== ART4 NAD(P)(+)--arginine ADP-ribosyltransferase, Equus caballus [A0A5F5PN68] ==

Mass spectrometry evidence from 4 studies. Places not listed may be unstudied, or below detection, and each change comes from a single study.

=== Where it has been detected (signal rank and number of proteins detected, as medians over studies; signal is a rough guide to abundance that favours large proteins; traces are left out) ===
• right ventricle [#1600 of 4600 (1 study)]
• left ventricle [#1700 of 3600 (2 studies, 1500 to 1900)]
• right atrium [#1900 of 3900 (2 studies, 1800 to 2000)]
• superficial digital flexor tendon [#2200 of 4600 (1 study)]
• left atrium [#1900 of 3100 (3 studies, 1400 to 2000)]
• common digital extensor tendon [#2200 of 3800 (1 study)]
• deep digital flexor tendon [#2700 of 3900 (1 study)]